## Mus musculus Krt90, Keratin 90

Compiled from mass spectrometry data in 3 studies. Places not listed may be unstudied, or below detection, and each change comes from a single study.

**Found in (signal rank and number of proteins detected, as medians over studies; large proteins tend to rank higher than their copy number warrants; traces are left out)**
back skin dermis: #600 of 1900 (1 study)
forepaw: #950 of 3500 (1 study)
RAW264.7 cells: #1500 of 2800 (1 study)